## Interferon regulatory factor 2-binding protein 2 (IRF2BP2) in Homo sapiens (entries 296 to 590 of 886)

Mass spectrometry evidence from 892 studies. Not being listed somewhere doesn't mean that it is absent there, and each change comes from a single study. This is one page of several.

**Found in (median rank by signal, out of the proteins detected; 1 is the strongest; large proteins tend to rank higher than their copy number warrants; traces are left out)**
• lymphoma cell lines | no. 3000 of 9100 (1 study)
• organotypic epidermis | no. 2600 of 6700 (1 study)
• PC-3 cells | no. 2700 of 7500 (5 studies, 1300 to 5900)
• ERα-CALUX cells | no. 2100 of 4700 (1 study)
• DLD-1 cells | no. 2400 of 5600 (6 studies, 1200 to 3100)
• pancreatic tumor | no. 2800 of 8200 (2 studies, 2000 to 3700)
• colon mucosa | no. 2000 of 4200 (3 studies, 1800 to 2100)
• giant cell tumor of bone cells | no. 2600 of 7000 (1 study)
• NCI-H1975 cells | no. 2800 of 7900 (1 study)
• intestinal epithelial cell monolayers | no. 2300 of 5500 (1 study)
• colorectal tumor | no. 1900 of 3600 (4 studies, 1600 to 2100)
• BeWo b30 cells | no. 2000 of 4000 (1 study)
• A1847 cells | no. 2100 of 4400 (1 study)
• vertebra | no. 2400 of 5700 (1 study)
• tumor pericytes | no. 2400 of 5600 (1 study)
• NCI-H2030 cells | no. 2500 of 6500 (2 studies, 360 to 4700)
• LX-2 cells | no. 2700 of 7300 (2 studies, 2500 to 2900)
• SUM159PT cells | no. 2400 of 6000 (4 studies, 2100 to 2800)
• HCCLM3 cells | no. 2400 of 5800 (1 study)
• A549 cells (Homo sapiens with Simian adenovirus Y25 with Severe acute respiratory syndrome coronavirus 2) | no. 2500 of 6400 (1 study)
• skin tumor | no. 2600 of 6500 (1 study)
• MFM223 and MDA-MB-231 cells | no. 2700 of 6900 (1 study)
• K562 cells | no. 2500 of 6200 (20 studies, middle half 2200 to 3100)
• MCF7 and T47D cells | no. 2800 of 7400 (1 study)
• SK-MEL-239 cells | no. 2200 of 4700 (1 study)
• OV81.2 cells | no. 2700 of 7200 (1 study)
• JSQ-3 cells | no. 1800 of 3300 (1 study)
• ventricular zone | no. 1600 of 2600 (1 study)
• A549 cells (Homo sapiens with Influenza B virus) | no. 2400 of 5300 (1 study)
• A431 cells | no. 2900 of 8000 (2 studies, 2500 to 3300)
• HEK293A cells | no. 2100 of 4400 (1 study)
• SW1990 cells | no. 2700 of 7000 (1 study)
• LUHMES cells | no. 2200 of 4700 (2 studies, 1900 to 2600)
• bone marrow mesenchymal progenitor cells | no. 1900 of 3500 (1 study)
• Huh1 cells | no. 2500 of 5900 (2 studies)
• Caki-2 cells | no. 1900 of 3300 (1 study)
• bladder cancer cell lines | no. 2300 of 4900 (1 study)
• A549-hACE2 cells | no. 2700 of 6700 (1 study)
• KMS-34 cells | no. 2200 of 4700 (1 study)
• patient-derived glioblastoma cells | no. 2100 of 4100 (1 study)
• pelvis | no. 2400 of 5400 (1 study)
• prostate cancer cells | no. 3000 of 8400 (2 studies, 2500 to 3500)
• breast | no. 2700 of 6600 (2 studies, 2600 to 2700)
• THP-1 cells (Homo sapiens with Mycobacterium marinum) | no. 1800 of 3100 (1 study)
• MIA PaCa-2 cells | no. 2400 of 5200 (7 studies, 880 to 3400)
• choroid plexus organoids | no. 2600 of 6300 (1 study)
• OVSAHO cells | no. 2400 of 5000 (1 study)
• lung tumor | no. 2300 of 4700 (5 studies, 1400 to 2600)
• bone marrow mesenchymal stem cells | no. 2800 of 7100 (1 study)
• CuFi-5 cells | no. 2000 of 3700 (1 study)
• adipose tissue mast cells | no. 1800 of 3000 (1 study)
• MDA-MB-231 cells | no. 2300 of 4700 (31 studies, middle half 1700 to 2800)
• T47D cells | no. 2500 of 5300 (4 studies, 1700 to 3100)
• SK-MEL-28 cells | no. 3500 of 11000 (1 study)
• iPSC-derived midbrain dopaminergic neurons | no. 2800 of 6800 (2 studies, 2100 to 3600)
• AC16 cells (Homo sapiens with Severe acute respiratory syndrome coronavirus 2) | no. 2300 of 4400 (1 study)
• skin | no. 2100 of 3700 (3 studies, 1900 to 2400)
• Capan-2 cells | no. 2100 of 3700 (2 studies, 1400 to 2700)
• N/TERT keratinocytes | no. 2300 of 4700 (1 study)
• cancer cell lines | no. 2900 of 6900 (2 studies, 2000 to 3700)
• HGEK-16 gingival keratinocytes (Homo sapiens with Aggregatibacter actinomycetemcomitans) | no. 2000 of 3300 (1 study)
• rectal cancer | no. 2200 of 4000 (1 study)
• dermal lymphatic endothelial cells | no. 2300 of 4600 (1 study)
• PL45 cells | no. 1700 of 2500 (1 study)
• frontal lobe | no. 1900 of 3000 (1 study)
• HPDE cells | no. 1700 of 2500 (1 study)
• Burkitt lymphoma tumor | no. 2400 of 4900 (1 study)
• Ishikawa cells | no. 2500 of 5400 (2 studies, 1900 to 3100)
• A375R cells | no. 2600 of 5600 (1 study)
• A549-hACE2 cells (Homo sapiens with Severe acute respiratory syndrome coronavirus 2) | no. 2800 of 6700 (1 study)
• NT2-D1 cells | no. 2400 of 4800 (1 study)
• skin-derived mast cells | no. 2200 of 4100 (1 study)
• osteoblasts | no. 2900 of 7100 (1 study)
• Hs 766T cells | no. 1800 of 2700 (1 study)
• intrahepatic cholangiocarcinoma cell lines | no. 1800 of 2700 (1 study)
• RERF-LC-KJ cells | no. 2000 of 3300 (1 study)
• bone marrow mesenchymal stromal cells | no. 2700 of 5800 (1 study)
• pancreatic stroma | no. 2600 of 5300 (1 study)
• Caki-1 cells | no. 2000 of 3400 (1 study)
• HCT116 cells | no. 2700 of 6000 (22 studies, middle half 2300 to 3200)
• Patu-T cells | no. 1900 of 2800 (1 study)
• exocrine pancreas parenchyma | no. 2700 of 5900 (1 study)
• trophoblast stem cells | no. 2300 of 4400 (1 study)
• pancreatic ductal adenocarcinoma xenograft (Homo sapiens with Mus musculus) | no. 1900 of 2800 (1 study)
• MCF-7 cells | no. 2700 of 5900 (19 studies, middle half 2500 to 3600)
• iPSC-derived endothelial cells | no. 3000 of 6700 (1 study)
• cultured cancer cells | no. 3300 of 8300 (1 study)
• Hs 578T cells | no. 2700 of 5600 (2 studies, 1900 to 3500)
• urinary bladder | no. 2500 of 4600 (1 study)
• DU145 cells | no. 2900 of 6200 (2 studies, 2000 to 3800)
• glioblastoma cells | no. 2700 of 5400 (4 studies, 1800 to 5300)
• RPTEC/TERT1 cells | no. 2300 of 4000 (1 study)
• brain microvascular endothelial cells | no. 2600 of 4900 (5 studies, 2100 to 2800)
• H4 cells | no. 2600 of 5100 (1 study)
• PSN1 cells | no. 3500 of 8900 (1 study)
• SK-HEP-1 cells | no. 2200 of 3600 (1 study)
• glioblastoma primary cells | no. 2100 of 3200 (1 study)
• monocytes (Homo sapiens with Zika virus) | no. 2000 of 2800 (1 study)
• synovial fibroblasts | no. 2900 of 6000 (1 study)
• neural progenitor cells | no. 3000 of 6500 (2 studies, 2200 to 3800)
• NCI-H1568 cells | no. 3200 of 7200 (1 study)
• fibroblasts | no. 3300 of 7500 (2 studies, 2500 to 4100)
• BLM cells | no. 3300 of 7700 (1 study)
• granulosa cells | no. 2700 of 5200 (2 studies, 2700 to 2800)
• HT-1080 cells | no. 2600 of 4600 (4 studies, 1400 to 2900)
• kidney | no. 2600 of 4500 (1 study)
• aortic smooth muscle cells | no. 2800 of 5300 (1 study)
• imBMEP-A cells | no. 2300 of 3500 (1 study)
• ES-2 cells | no. 2700 of 4800 (1 study)
• H4 neuroglioma cells | no. 2200 of 3500 (1 study)
• teratoma | no. 2200 of 3400 (1 study)
• thoracic aorta | no. 3200 of 6800 (1 study)
• skin fibroblasts | no. 2500 of 4100 (5 studies, 1500 to 4100)
• microglia | no. 3300 of 7200 (1 study)
• MKL-1 cells (Homo sapiens with Merkel cell polyomavirus) | no. 2400 of 3900 (1 study)
• JJN-3 cells | no. 3500 of 8400 (1 study)
• HMC3 cells | no. 3500 of 8100 (2 studies, 2600 to 4400)
• KGN cells | no. 2600 of 4600 (2 studies, 1800 to 3400)
• QBI-293 cells | no. 3200 of 7000 (1 study)
• low-grade serous ovarian carcinoma cell lines | no. 2900 of 5500 (1 study)
• urothelial tumor cells | no. 2400 of 3700 (1 study)
• colon goblet cells | no. 3200 of 6800 (1 study)
• CD4+CCR6+ T cells | no. 2800 of 5000 (1 study)
• diffuse intrinsic pontine glioma cells | no. 2500 of 4100 (1 study)
• iPSC-derived dopaminergic neurons | no. 3700 of 8800 (1 study)
• MelJuSo cells | no. 3200 of 6700 (1 study)
• umbilical vein endothelial cells | no. 3000 of 5900 (3 studies, 2500 to 3800)
• pluripotent stem cell-derived neurons | no. 2500 of 4100 (1 study)
• dental pulp stem cells | no. 2600 of 4400 (1 study)
• urothelial cells (Homo sapiens with BK polyomavirus) | no. 3500 of 7500 (1 study)
• tonsil | no. 2800 of 5000 (1 study)
• VL-17A cells | no. 3200 of 6100 (1 study)
• pericytes (Homo sapiens with Severe acute respiratory syndrome coronavirus 2) | no. 3300 of 6500 (1 study)
• urothelial cells | no. 3500 of 7500 (1 study)
• hTERT RPE-1 cells | no. 3400 of 7100 (3 studies, 2100 to 4700)
• liver | no. 3200 of 6300 (2 studies, 3100 to 3300)
• iPSC-derived neurons | no. 3200 of 6100 (2 studies, 2600 to 3800)
• pancreatic islets | no. 2900 of 5200 (2 studies, 1200 to 4700)
• placenta barrier model | no. 3400 of 7000 (1 study)
• astrocytes (Homo sapiens with Severe acute respiratory syndrome coronavirus 2) | no. 3100 of 5600 (1 study)
• activated CD4+ T cells | no. 2400 of 3400 (1 study)
• ileum | no. 2400 of 3500 (1 study)
• SK-MEL-2 cells | no. 3300 of 6600 (1 study)
• KURAMOCHI cells | no. 2900 of 5100 (1 study)
• astrocytes | no. 2900 of 4800 (2 studies, 2500 to 3200)
• skull | no. 3000 of 5100 (1 study)
• MRC-5 cells | no. 2500 of 3500 (1 study)
• honeycomb cyst airway | no. 2500 of 3500 (1 study)
• pericytes (Homo sapiens with Human immunodeficiency virus 1 with Severe acute respiratory syndrome coronavirus 2) | no. 3300 of 6500 (1 study)
• dermal microvascular endothelial cells | no. 3400 of 6700 (2 studies, 3100 to 3800)
• SaOS-2 cells | no. 3100 of 5400 (2 studies, 1900 to 4300)
• BJ-5ta cells | no. 3400 of 6400 (1 study)
• induced neurons | no. 3700 of 7600 (3 studies, 1900 to 4000)
• pancreatic stellate cells | no. 2700 of 4200 (1 study)
• right atrium | no. 3100 of 5200 (2 studies, 2400 to 3700)
• Ramos cells | no. 3500 of 6700 (2 studies, 2600 to 4400)
• IMR-90 cells | no. 3700 of 7500 (1 study)
• HFF-1 cells | no. 3600 of 7200 (2 studies, 3000 to 4200)
• Panc 10.05 cells | no. 3200 of 5500 (1 study)
• mesangial cells | no. 3500 of 6800 (1 study)
• K029A cells | no. 3500 of 6600 (1 study)
• luminal progenitor cells | no. 3300 of 5800 (1 study)
• SKOV3-IP1 cells | no. 3400 of 6300 (1 study)
• liver metastasis | no. 3600 of 7000 (1 study)
• valve interstitial cells | no. 3800 of 7600 (1 study)
• ovarian carcinoma | no. 2900 of 4400 (1 study)
• iPSC-derived microglia | no. 3500 of 6500 (1 study)
• kidney tubular epithelial cells | no. 4200 of 9200 (1 study)
• gingival fibroblasts (Homo sapiens with Human alphaherpesvirus 1) | no. 3100 of 5200 (1 study)
• OVCAR-8 cells | no. 3500 of 6300 (2 studies, 3400 to 3600)
• induced pluripotent stem cells | no. 3900 of 8000 (9 studies, middle half 3500 to 5000)
• iPSC-derived astrocytes (Homo sapiens with JC polyomavirus) | no. 3800 of 7600 (1 study)
• H1299 cells | no. 3800 of 7300 (3 studies, 1900 to 4100)
• articular chondrocytes | no. 3800 of 7200 (1 study)
• KM12SM cells | no. 3700 of 6700 (1 study)
• colon cancer cells | no. 3500 of 6100 (1 study)
• KCNR cells | no. 4200 of 8700 (1 study)
• iPSC-derived cardiac cells | no. 3700 of 6800 (1 study)
• MEG-01 cells | no. 3900 of 7300 (2 studies, 3400 to 4300)
• cerebral organoids | no. 3800 of 7200 (4 studies, 1700 to 4800)
• AGS cells | no. 3300 of 5300 (3 studies, 2600 to 3400)
• hepatic stellate cells | no. 3600 of 6400 (1 study)
• telencephalic organoids | no. 3500 of 5900 (1 study)
• EA.hy926 cells | no. 4100 of 7900 (2 studies, 2700 to 5400)
• left ventricle | no. 3800 of 6700 (2 studies, 3600 to 4000)
• brain organoids (Homo sapiens with Oropouche virus) | no. 3300 of 5200 (1 study)
• dermal fibroblasts | no. 3500 of 5900 (5 studies, 2700 to 5400)
• iPSC-derived macrophages | no. 3900 of 7200 (2 studies, 3200 to 4600)
• MAST109 cells | no. 4300 of 8700 (1 study)
• astrocytes (Homo sapiens with Human immunodeficiency virus 1 with Severe acute respiratory syndrome coronavirus 2) | no. 3500 of 5600 (1 study)
• renal proximal tubular epithelial cells | no. 4000 of 7500 (1 study)
• oral squamous cell carcinoma | no. 3100 of 4600 (1 study)
• U-87 MG cells | no. 4100 of 7900 (2 studies, 3500 to 4700)
• renal proximal tubular epithelial cells (Homo sapiens with BK polyomavirus) | no. 4000 of 7500 (1 study)
• hepatocytes | no. 3400 of 5200 (2 studies, 3200 to 3600)
• AC16 cells | no. 3800 of 6500 (2 studies, 3700 to 3900)
• pericytes | no. 3800 of 6500 (1 study)
• Mast97 cells | no. 4400 of 8700 (1 study)
• GSC456 glioblastoma stem cells | no. 4000 of 7000 (1 study)
• synovial membrane | no. 4000 of 7000 (1 study)
• cortical organoids | no. 3500 of 5400 (2 studies, 2900 to 4200)
• monocyte-derived macrophages | no. 3700 of 5800 (3 studies, 2600 to 3900)
• cancer-associated fibroblasts | no. 4000 of 6700 (2 studies, 3800 to 4200)
• N/TERT-1 keratinocytes | no. 4000 of 6900 (1 study)
• EGI-1 cells | no. 3700 of 5800 (1 study)
• NIH:OVCAR-3 cells | no. 3400 of 4900 (1 study)
• iPSC-derived neuronal cells | no. 4300 of 7600 (1 study)
• HFF-1 cells (Homo sapiens with Human betaherpesvirus 5) | no. 3500 of 5100 (1 study)
• PNT1A cells | no. 3600 of 5300 (1 study)
• iPSC-derived neural cells | no. 4500 of 8300 (1 study)
• KM12C cells | no. 4100 of 6800 (1 study)
• Ewing sarcoma cells | no. 4200 of 7300 (1 study)
• HaCaT cells (Homo sapiens with Human alphaherpesvirus 1) | no. 3800 of 5800 (1 study)
• embryonic stem cells | no. 4500 of 8100 (2 studies, 4000 to 5000)
• neural stem cells | no. 4600 of 8400 (2 studies, 3800 to 5500)
• cholangiocytes | no. 4400 of 7500 (1 study)
• retinal pigment epithelium | no. 4300 of 7100 (1 study)
• jejunal mucosa | no. 4100 of 6400 (1 study)
• midbrain organoids | no. 4100 of 6300 (1 study)
• CD8+ CAR-T cells | no. 4100 of 6400 (1 study)
• hESC-derived organoids | no. 4400 of 7200 (1 study)
• iPSC-derived midbrain progenitor cells | no. 4200 of 6700 (1 study)
• OV231 cells | no. 4400 of 7200 (1 study)
• kidney tubulointerstitium | no. 4300 of 6800 (1 study)
• neurons | no. 4000 of 5800 (1 study)
• OCI-Ly1 cells | no. 4700 of 7900 (1 study)
• kidney cortex | no. 4100 of 6200 (1 study)
• NCI-H660 cells | no. 5200 of 9500 (1 study)
• cultured adipocytes | no. 4100 of 6000 (1 study)
• cardiac organoids | no. 4300 of 6600 (1 study)
• intestinal organoid monolayers (Homo sapiens with microbial community) | no. 4300 of 6300 (1 study)
• PEO1 cells | no. 4300 of 6300 (1 study)
• LNCaP cells | no. 4500 of 6700 (3 studies, 4300 to 4800)
• HFFF-TERT fibroblasts (Homo sapiens with human cytomegalovirus) | no. 4700 of 7300 (1 study)
• HFFF2 cells | no. 4600 of 6700 (1 study)
• exocrine pancreas | no. 4700 of 6700 (1 study)
• embryoid bodies | no. 6000 of 9500 (1 study)

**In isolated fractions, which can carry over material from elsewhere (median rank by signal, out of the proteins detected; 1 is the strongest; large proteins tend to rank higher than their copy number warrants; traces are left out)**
• HD-MB03 cells, nucleus | no. 230 of 2200 (1 study)
• HEK293F cells, nucleus | no. 520 of 5100 (1 study)
• pancreatic cancer cell lines, cell surface | no. 450 of 3600 (1 study)
• HEK293T cells, gel filtration complex fractions | no. 320 of 1500 (1 study)
• KBM-7 cells, chromatin | no. 590 of 3200 (1 study)
• HL-60 cells, SMA-resistant membranes | no. 390 of 1400 (1 study)
• MDS-L cells, nucleus | no. 560 of 2400 (1 study)
• BLaER1 cells, chromatin | no. 1100 of 4800 (1 study)
• LS1034 cells, culture medium | no. 1500 of 5700 (1 study)
• fibroblasts, nucleus (Homo sapiens with Murine respirovirus) | no. 1800 of 6600 (1 study)
• iPSC-derived cardiac fibroblast matrix, decellularized extracellular matrix | no. 1700 of 5700 (1 study)
• fibroblasts, nucleus | no. 1900 of 6600 (1 study)

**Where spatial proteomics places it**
• nucleus | U2OS cells, NCI-H1568 cells, NCI-H1975 cells, NCI-H2009 cells, NCI-H727 cells, Flp-In 293 cells, liver, SGBS adipocytes, SGBS preadipocytes, CFBE41o- cells

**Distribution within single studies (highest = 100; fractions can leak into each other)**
• haematopoietic and lymphoid cancer cell lines 100, pancreas cancer cell lines 71, soft tissue cancer cell lines 70, urinary tract cancer cells 70, down to pleura cancer cell lines 28
• HCC1569 cells 100, HCC1954 cells 90, HCC70 cells 74, BT-549 cells 70, down to LCC2 cells 49
• A-498 cells 100, Caki-2 cells 76, Caki-1 cells 58, ACHN cells 35, down to ECRF24 cells 30
• OCI-AML2 cells 100, OCI-AML3 cells 94, SIG-M5 cells 75, THP-1 cells 69, down to SD-1 cells 14
• RPMI-7951 cells 100, A375 cells 73, SH-4 cells 40, SK-MEL-1 cells 38, down to G-361 cells 26
• iPSC-derived endothelial cells 100, HUVEC 56, induced pluripotent stem cells 11
• HEK293T cells 100, RPE1 cells 99, U2OS cells 85, HCT116 cells 46
• HepG2 cells 100, PLC/PRF/5 cells 84, Hep3B cells 82, SNU-387 cells 61, down to SNU-182 cells 36
• Jurkat cells 100, SK-MEL-147 cells 94, K562 cells 72, LPS141 cells 70, down to NCI-H2030 cells 22
• HPAC cells 100, MIA PaCa-2 cells 71, SW1990 cells 63, PANC-1 cells 53, down to Panc 10.05 cells 41
• HepG2 cells 100, PLC/PRF/5 cells 84, Hep3B cells 82, PH5CH-LTm cells 63, down to SNU-182 cells 36
• IGROV1 cells 100, OVSAHO cells 90, ES-2 cells 69, KURAMOCHI cells 65, down to JHOC-5 cells 30
• NOMO-1 cells 100, MOLM-16 cells 39, K562 cells 31

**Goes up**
• human 22Rv1 prostate cancer cells expressing CRISPRi | PTGES3 CRISPRi knockdown vs control sgRNA | 1.9× (n=3)
• human A375 melanoma cells | auranofin vs untreated control | 1.5× (n=3)
• human A375 melanoma cells | gemcitabine (20 nM, 24 h) vs untreated | 1.5× (n=3)
• human A549 cells | NS1 G184R vs NS1 G184 virus (dsRNA-binding mutant, F103/M106 background) | 3.1× (n=6)
• human BT-549 breast cancer cells vs human MCF-10A breast epithelial cells | BT-549 triple-negative breast cancer cells vs non-tumorigenic MCF-10A cells | 2.3× (n=9)
• human BxPC-3 pancreatic ductal adenocarcinoma cells | RS-35d (20 µM, 24 h) vs DMSO vehicle | 2.2× (n=3)
• human cerebral organoids derived from stem cells | day 43 vs day 0 of differentiation | 1.7× (n=4)
• human cerebral organoids derived from stem cells | day 70 vs day 0 of differentiation | 2.3× (n=4)
• human cerebral organoids derived from stem cells | day 120 vs day 0 of differentiation | 2× (n=4)
• choroid plexus organoids grown from a human stem cell line | 1% O2 for 24 h then 24 h normoxia vs healthy normoxia | 2× (n=9)
• primary chronic lymphocytic leukemia B cells from peripheral blood of patients, cultured ex vivo | 48 h after BCR stimulation vs before stimulation | 2.7× (n=6)
• primary chronic lymphocytic leukemia B cells from peripheral blood of patients, cultured ex vivo | 96 h after BCR stimulation vs before stimulation | 2.1× (n=6)
• colon tissue of patients with metastatic colorectal cancer | primary colorectal carcinoma vs normal adjacent mucosa | 2.2× (n=4)
• colon tissue from colorectal cancer patients | colorectal cancer tumor vs adjacent normal tissue | 2.5× (n=45)
• cultured human cells (FamB set) | Torin vs DMSO | 1.4× (n=4)
• normal human epidermal keratinocytes cultured from neonatal foreskin | Q-VD-OPh vs DMSO vehicle | quantified only in Q-VD-OPh (n=3)
• human HCT116 colorectal cancer cells | CSC-enriched spheroids in serum-free 3D culture vs adherent parental cells in serum-containing medium | 2.4× (n=3)
• human HEK293T cells | chronic heat stress 39 °C for 1 day vs 37 °C, wild type | 1.6× (n=3)
• human HFFF-TERT fibroblasts | MG132 (from 2 h after infection) vs no MG132, in vaccinia virus infection at 12 h | 1.4× (n=3)
• H9 human embryonic stem cells differentiating into induced neurons by NGN2 induction | day 4 vs day 0 of neuronal differentiation | 2× (n=2)
• H9 human embryonic stem cells differentiating into induced neurons by NGN2 induction | day 6 vs day 0 of neuronal differentiation | 2.6× (n=2)
• H9 human embryonic stem cells differentiating into induced neurons by NGN2 induction | day 8 vs day 0 of neuronal differentiation | 3× (n=2)
• H9 human embryonic stem cells differentiating into induced neurons by NGN2 induction | day 10 vs day 0 of neuronal differentiation | 3.2× (n=2)
• H9 human embryonic stem cells differentiating into induced neurons by NGN2 induction | day 12 vs day 0 of neuronal differentiation | 3× (n=2)
• human iPSC-derived endothelial cells vs human induced pluripotent stem cells | iPSC-derived endothelial cells (day 21) vs undifferentiated iPSCs | 9.1× (n=3)
• human induced pluripotent stem cells differentiated into keratinocytes in culture | passage 0 vs day 17 of differentiation | 1.8× (n=5)
• human KOLF2.1J iPSCs differentiated into neurons in culture | day 3 of neuronal differentiation vs undifferentiated iPSCs | 1.7× (n=5)
• human Ff-I01 iPSCs differentiated into hepatocyte-like cells in 2D culture | day 11 of differentiation vs day 0 iPSCs | 1.3× (n=3)
• human Ff-I01 iPSCs differentiated into hepatocyte-like cells in 2D culture | day 13 of differentiation vs day 0 iPSCs | 1.4× (n=3)
• human JMSU1 bladder cancer cells | erdafitinib-resistant vs parental | 2.4× (n=3)
• human K029A melanoma cells | chronic BRAF-inhibitor resistant vs parental, both DMSO-treated | 1.3× (n=3)
• kidney organoids differentiated from human induced pluripotent stem cells | day 34 vs day 22 of differentiation | 1.6× (n=3)